**snrp-40.2, WD_REPEATS_REGION domain-containing protein, Caenorhabditis elegans**

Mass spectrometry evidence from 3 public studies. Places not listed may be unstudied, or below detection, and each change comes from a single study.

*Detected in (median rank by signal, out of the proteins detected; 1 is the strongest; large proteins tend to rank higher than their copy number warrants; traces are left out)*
* gonad	rank 1500 of 2500 (1 study)
* whole animal	rank 3500 of 5500 (2 studies, 3400 to 3500)

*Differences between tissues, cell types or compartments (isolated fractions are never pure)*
* gonad vs intestine, tissue pooled from five worms, in Caenorhabditis elegans: quantified only in gonad, 5 worms (n=4)